# Drosophila melanogaster High mobility group protein 2 (Hmg-2)

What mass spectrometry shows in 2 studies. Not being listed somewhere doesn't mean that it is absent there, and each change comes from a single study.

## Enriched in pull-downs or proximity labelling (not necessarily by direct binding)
DNA pull-downs of in vitro assembled chromatin from Drosophila melanogaster embryo extract incubated with adult head nuclear extract; meta-loop anchor L34_A39 DNA vs control DNA pull-down: 2× (n=3)
DNA pull-downs of in vitro assembled chromatin from Drosophila melanogaster embryo extract incubated with adult head nuclear extract; meta-loop anchor L34_A42 DNA vs control DNA pull-down: 3.1× (n=3)
nuclear extracts of Drosophila S2 cells; hangover-FLAG anti-FLAG IP vs untagged control anti-FLAG IP: 4.1× (n=3)